**Mus musculus Macrod1 – ADP-ribose glycohydrolase MACROD1 (entries 1 to 161 of 322)**

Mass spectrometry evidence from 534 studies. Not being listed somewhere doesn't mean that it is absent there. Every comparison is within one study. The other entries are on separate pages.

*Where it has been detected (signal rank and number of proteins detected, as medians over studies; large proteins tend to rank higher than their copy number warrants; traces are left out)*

right ventricle; no. 220 of 4800 (4 studies, 160 to 310)
left ventricle; no. 240 of 4700 (6 studies, 140 to 390)
muscle-tendon junction; no. 210 of 3400 (1 study)
gastrocnemius muscle; no. 220 of 2300 (8 studies, middle half 190 to 240)
triceps brachii muscle; no. 210 of 2000 (1 study)
soleus muscle; no. 290 of 3500 (8 studies, middle half 250 to 320)
quadriceps muscle; no. 270 of 3100 (3 studies, 150 to 410)
extensor digitorum longus muscle; no. 300 of 3400 (2 studies, 280 to 310)
left atrium; no. 370 of 5300 (2 studies, 150 to 590)
right atrium; no. 380 of 5500 (2 studies, 160 to 610)
heart; no. 310 of 3300 (39 studies, middle half 240 to 450)
tibialis anterior muscle; no. 260 of 1900 (4 studies, 240 to 350)
brown adipose tissue; no. 370 of 3800 (12 studies, middle half 260 to 600)
adipose tissue; no. 500 of 6500 (1 study)
rectus femoris muscle; no. 330 of 2700 (1 study)
skeletal muscle; no. 350 of 3000 (18 studies, middle half 240 to 620)
heart left ventricle; no. 370 of 2500 (8 studies, middle half 260 to 680)
diaphragm; no. 610 of 6100 (1 study)
muscle; no. 500 of 3500 (3 studies, 310 to 520)
cardiomyocytes; no. 340 of 1600 (4 studies, 230 to 730)
sperm; no. 610 of 4200 (3 studies, 590 to 1400)
heart infarct border zone; no. 500 of 2900 (1 study)
flexor digitorum brevis muscle; no. 420 of 1700 (1 study)
aortic root; no. 540 of 2400 (1 study)
thoracic aorta; no. 1000 of 7900 (1 study)
pancreas; no. 980 of 7000 (3 studies, 880 to 1700)
hepatoma cells; no. 1200 of 8600 (1 study)
mini-oocytes; no. 1000 of 6000 (1 study)
dentate gyrus; no. 910 of 4700 (1 study)
muscle stem cells; no. 1100 of 5900 (2 studies, 1000 to 1200)
brain endothelial cells; no. 1100 of 4900 (4 studies, 970 to 1100)
skeletal muscle fibers; no. 630 of 1700 (2 studies, 400 to 860)
primary hepatocytes; no. 1100 of 4900 (2 studies, 1100 to 1200)
primary myoblasts; no. 1400 of 6000 (1 study)
C2C12 myotubes; no. 1100 of 3800 (3 studies, 860 to 1800)
subcutaneous white adipose tissue; no. 1500 of 6900 (2 studies, 1100 to 2000)
tendon; no. 1000 of 3000 (2 studies, 670 to 1300)
EpH4 cells; no. 850 of 1800 (1 study)
preCFU-E bone marrow progenitors; no. 1300 of 4400 (1 study)
Paneth cells (Mus musculus with Salmonella enterica); no. 1400 of 4600 (1 study)
aorta; no. 1100 of 2800 (6 studies, 520 to 1600)
hepatocytes; no. 1500 of 5300 (4 studies, 770 to 2500)
astrocytes; no. 1700 of 6800 (2 studies, 820 to 2600)
Paneth cells; no. 1400 of 4600 (1 study)
liver; no. 1500 of 4800 (84 studies, middle half 1100 to 1800)
AML12 cells; no. 1400 of 4100 (3 studies, 1400 to 4200)
stomach; no. 1900 of 7700 (3 studies, 930 to 2800)
submandibular gland; no. 1400 of 3900 (1 study)
subcutaneous adipose tissue; no. 1800 of 6200 (2 studies, 1200 to 2400)
microglia; no. 1800 of 6000 (7 studies, 1000 to 3200)
cone photoreceptors; no. 760 of 1100 (1 study)
thymus; no. 2000 of 7800 (3 studies, 1900 to 2400)
prostate; no. 1300 of 3100 (2 studies, 950 to 1700)
preMegE bone marrow progenitors; no. 1600 of 4200 (1 study)
gastric epithelial cells; no. 1600 of 4400 (1 study)
LSK hematopoietic stem and progenitor cells; no. 940 of 1500 (1 study)
hypothalamus; no. 1900 of 6200 (6 studies, 1200 to 4000)
cerebellum; no. 1800 of 5500 (9 studies, middle half 1200 to 2000)
kidney; no. 1800 of 5100 (24 studies, middle half 1500 to 2300)
hippocampus; no. 1700 of 4500 (34 studies, middle half 1500 to 2200)
spleen T cells; no. 1500 of 3300 (1 study)
IMG microglial cells; no. 2200 of 7700 (2 studies, 1200 to 3300)
retina; no. 1700 of 4500 (10 studies, middle half 1200 to 2100)
cortex; no. 1700 of 4200 (3 studies, 1100 to 2400)
neuroblastoma tumor; no. 2400 of 8200 (2 studies, 1700 to 3100)
dentate gyrus granule cell layer; no. 1600 of 3700 (1 study)
proximal colon; no. 2000 of 5900 (1 study)
splenic red pulp macrophages; no. 2100 of 6400 (1 study)
lung; no. 2100 of 6300 (13 studies, middle half 1500 to 2400)
nucleus accumbens; no. 2000 of 5400 (1 study)
Y1 cells; no. 1600 of 3400 (1 study)
fetal liver HSPCs; no. 1600 of 3300 (1 study)
pancreatic islets; no. 2100 of 5900 (5 studies, 1400 to 3400)
kidney cortex; no. 1100 of 1700 (1 study)
kidney tubules; no. 2200 of 6100 (2 studies, 1800 to 2600)
peritoneal macrophages; no. 2400 of 6800 (1 study)
full-grown oocytes; no. 1900 of 4200 (1 study)
colon epithelial cells; no. 2200 of 5800 (4 studies, 1600 to 4000)
epididymal white adipose tissue; no. 2300 of 6200 (3 studies, 1300 to 3500)
frontal cortex; no. 2100 of 5400 (2 studies, 1800 to 2500)
lymph node fibroblastic reticular cells; no. 1500 of 2800 (1 study)
CD4+ T cells; no. 2500 of 7100 (7 studies, 1900 to 4900)
MIN6 cells; no. 2700 of 8300 (1 study)
superior mesenteric artery; no. 1500 of 2400 (1 study)
kidney glomerulus; no. 2900 of 8800 (1 study)
olfactory bulb; no. 1800 of 3600 (3 studies, 1300 to 2300)
naive CD4+ T cells; no. 1900 of 3800 (3 studies, 1100 to 2600)
visceral adipose tissue; no. 2400 of 6300 (2 studies, 2100 to 2800)
cerebral cortex; no. 2500 of 6600 (9 studies, middle half 2100 to 2800)
hippocampal graft (Homo sapiens with Mus musculus); no. 2700 of 7600 (1 study)
dorsal root ganglion; no. 2700 of 7900 (3 studies, 1400 to 3100)
alveolar type 2 cells; no. 1900 of 3700 (1 study)
ovary; no. 2600 of 6900 (2 studies, 2300 to 3000)
brain; no. 2400 of 5600 (34 studies, middle half 1900 to 2900)
blood plasma; no. 1600 of 2400 (1 study)
hippocampal CA pyramidal cell layer; no. 2000 of 3800 (1 study)
distal colon; no. 2500 of 6000 (1 study)
Ba/F3 cells; no. 2300 of 4900 (1 study)
sublingual gland; no. 2000 of 3900 (1 study)
forepaw; no. 1900 of 3500 (1 study)
kidney medullary cells; no. 2100 of 4200 (1 study)
back skin; no. 2000 of 3600 (1 study)
cultured microglia; no. 2800 of 7000 (1 study)
hippocampal neurons; no. 3000 of 8000 (1 study)
skin; no. 2400 of 5100 (2 studies, 1300 to 3400)
bone marrow; no. 2600 of 6200 (3 studies, 1300 to 4300)
cortical cultures; no. 2200 of 4200 (1 study)
NCU10K cells; no. 2000 of 3600 (1 study)
forebrain; no. 2900 of 7600 (1 study)
corpus callosum; no. 2400 of 5100 (2 studies, 1700 to 3200)
RAW264.7 cells; no. 2500 of 5300 (3 studies, 2400 to 2700)
paw skin; no. 2900 of 6900 (2 studies, 2500 to 3300)
glomerulus; no. 2500 of 5300 (2 studies, 2300 to 2700)
testis; no. 2700 of 5900 (5 studies, 2400 to 5800)
pancreatic epithelial cells; no. 2600 of 5400 (1 study)
spleen; no. 3200 of 8100 (7 studies, 2400 to 5900)
cardiac outflow tract; no. 2800 of 6200 (1 study)
reprogrammed hepatocytes; no. 2200 of 3800 (1 study)
cortical cultures (Mus musculus with Human alphaherpesvirus 1); no. 2300 of 4100 (1 study)
sciatic nerve; no. 2900 of 6700 (4 studies, 2000 to 3600)
immortalized bone marrow-derived macrophages; no. 2800 of 6300 (1 study)
thalamus; no. 3400 of 8800 (1 study)
peritoneal exudate cells; no. 2500 of 4700 (1 study)
cecum; no. 2400 of 4200 (1 study)
colon; no. 3200 of 7500 (5 studies, 1800 to 6000)
spinal cord; no. 2200 of 3500 (3 studies, 1600 to 2300)
intestine; no. 3300 of 7800 (2 studies, 3100 to 3500)
GT1-7 cells; no. 2300 of 3700 (1 study)
pancreatic cancer cells; no. 3200 of 7100 (1 study)
ileum; no. 3000 of 6100 (1 study)
neural retina; no. 3000 of 6200 (2 studies, 2100 to 4000)
intestinal epithelial cells; no. 3300 of 7300 (1 study)
prefrontal cortex; no. 3100 of 6300 (2 studies, 2200 to 4000)
activated CD4+ T cells; no. 2600 of 4600 (2 studies, 2200 to 3100)
fibroblasts; no. 3500 of 7900 (1 study)
colon epithelium (Mus musculus with Citrobacter rodentium); no. 3100 of 6300 (1 study)
small intestine; no. 3200 of 6900 (1 study)
B cells; no. 3000 of 6000 (3 studies, 2400 to 4700)
gonadal white adipocytes; no. 3400 of 7600 (1 study)
small intestine epithelium; no. 2600 of 4200 (2 studies, 2200 to 3000)
lymph node T cells; no. 3400 of 7000 (1 study)
striatum; no. 3400 of 7200 (4 studies, 1700 to 5400)
blood myeloid cells; no. 3100 of 6000 (1 study)
glomeruli; no. 4000 of 9700 (1 study)
marginal zone B cells; no. 2900 of 4900 (1 study)
splenic marginal zone B cells; no. 2900 of 4900 (1 study)
jejunum; no. 3600 of 7600 (2 studies, 3300 to 3900)
pelvis; no. 3200 of 6100 (1 study)
T cells; no. 3400 of 6800 (2 studies, 1700 to 5100)
peritoneal mast cells; no. 2900 of 4700 (1 study)
cortico-hippocampal neurons; no. 2600 of 3800 (1 study)
alveolar macrophages; no. 2700 of 4000 (1 study)
round spermatids; no. 3400 of 6100 (2 studies, 2600 to 4200)
hematopoietic progenitor cells; no. 3500 of 6600 (1 study)
intestinal organoids; no. 2900 of 4600 (3 studies, 1500 to 3700)
cortical GFP-negative cells; no. 3000 of 4700 (1 study)
LLC cells; no. 3300 of 5500 (1 study)
NIH-3T3 cells; no. 2900 of 4300 (1 study)
femur; no. 3600 of 6200 (1 study)
J774A.1 cells; no. 3500 of 5900 (1 study)
forearm bone; no. 3600 of 6400 (1 study)